Ptk2, Focal adhesion kinase 1, Rattus norvegicus

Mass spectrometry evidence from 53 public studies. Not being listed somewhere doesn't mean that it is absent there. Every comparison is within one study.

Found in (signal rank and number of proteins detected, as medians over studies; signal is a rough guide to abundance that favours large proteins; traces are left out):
• medial prefrontal cortex  #800 of 4500 (1 study)
• lung  #920 of 5100 (3 studies, 590 to 1300)
• lateral septum  #1100 of 3800 (1 study)
• spleen  #960 of 2600 (1 study)
• heart primordium  #1600 of 7200 (1 study)
• glomerulus  #1500 of 6200 (1 study)
• primitive heart tube  #1800 of 7100 (1 study)
• nucleus accumbens  #1700 of 5900 (2 studies, 1300 to 2100)
• frontal cortex  #1700 of 5800 (2 studies, 1300 to 2100)
• neurointermediate lobe of pituitary  #1900 of 7400 (2 studies, 1800 to 2100)
• cardiomyocytes  #1600 of 4200 (2 studies, 1500 to 1700)
• cardiac fibroblasts  #1400 of 2800 (1 study)
• PC12 cells  #1400 of 2900 (2 studies, 780 to 2100)
• kidney  #1700 of 4000 (6 studies, 1100 to 2100)
• skeletal muscle  #1100 of 1700 (1 study)
• cortical neurons  #2000 of 4700 (1 study)
• heart ventricle  #1300 of 2100 (1 study)
• INS-1E cells  #2900 of 10000 (1 study)
• INS-1 832/13 cells  #1800 of 3200 (1 study)
• cultured neuronal cells  #2500 of 6300 (1 study)
• hippocampus  #2100 of 4600 (8 studies, middle half 1800 to 2200)
• heart  #2400 of 5500 (4 studies, 1100 to 3200)
• brain  #1800 of 3300 (5 studies, 1100 to 2700)
• neocortex  #1800 of 3300 (1 study)
• testis  #1800 of 3000 (4 studies, 1100 to 2100)
• spinal cord  #2700 of 6600 (3 studies, 2300 to 3900)
• oligodendrocyte precursor cells  #2000 of 3400 (1 study)
• left ventricle  #2600 of 5400 (1 study)
• Sertoli cells  #2300 of 4400 (1 study)
• RCS cells  #2000 of 3400 (1 study)
• right ventricle  #2600 of 5300 (1 study)
• left atrium  #2700 of 5600 (1 study)
• liver  #2400 of 4100 (5 studies, 1600 to 2700)
• right atrium  #2800 of 5700 (1 study)
• kidney tubules  #2900 of 5900 (1 study)
• cerebellar white matter  #2700 of 4900 (1 study)
• medial amygdala  #2700 of 4500 (1 study)
• cerebellum molecular layer  #2900 of 5100 (1 study)
• trigeminal ganglion  #2900 of 4800 (1 study)
• bone marrow mesenchymal stromal cells  #3600 of 7300 (1 study)
• spermatids  #2900 of 4200 (1 study)
• submandibular gland  #3200 of 4700 (1 study)

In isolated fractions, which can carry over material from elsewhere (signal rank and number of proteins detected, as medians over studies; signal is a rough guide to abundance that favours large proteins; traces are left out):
• frontal cortex, synaptosomes  #1700 of 6700 (1 study)
• INS-1E cells, cytoplasm  #1700 of 6800 (1 study)

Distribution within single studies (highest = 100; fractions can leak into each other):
• lung 100, brain 51, kidney 48, spleen 44, down to liver 18
• lung 100, kidney 64, testis 56, skeletal muscle 20
• fractions of INS-1E cells: cytoplasm 100, whole 45, membranes 24, nucleus 11

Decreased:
• angiotumoroid (tumor cells plus microvascular fragments) vs tumor cell spheroid [angiotumoroids of primary rat breast tumor cells co-cultured with adipose-derived microvascular fragments in low-attachment culture vs spheroids of primary rat breast tumor cells grown in low-attachment culture]: 1.7x (n=4)

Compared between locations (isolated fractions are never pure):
• cytoplasm vs total lysate [Rattus norvegicus INS-1E cells]: 1.7x higher (n=3)
• membrane fraction vs total lysate [Rattus norvegicus INS-1E cells]: 2.3x lower (n=3)
• nucleus vs total lysate [Rattus norvegicus INS-1E cells]: 3.8x lower (n=3)
• tubules vs glomeruli, after ex vivo perifusion [Rattus norvegicus]: 3.5x lower (n=3)
• liver vs brain [Rattus norvegicus]: 3.1x lower (n=8, technical repeats)
• leg muscle vs kidney [Rattus norvegicus]: 3x lower (n=4)